## TCDM_06202 – Fatty acyl CoA synthetase 2, Trypanosoma cruzi [V5BH13]

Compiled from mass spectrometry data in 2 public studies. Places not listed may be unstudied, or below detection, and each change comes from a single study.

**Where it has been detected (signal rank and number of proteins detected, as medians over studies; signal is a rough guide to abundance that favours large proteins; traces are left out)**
• cultured cells: no. 900 of 3700 (1 study)
• cultured cells (Trypanosoma cruzi with Rattus norvegicus): no. 1900 of 3100 (1 study)

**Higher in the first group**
• amastigotes vs epimastigotes, in Trypanosoma cruzi Sylvio X10 amastigotes purified from infected H9-C2 cardiomyocyte cultures vs Trypanosoma cruzi Sylvio X10 epimastigotes from axenic culture: 1.9× (n=4)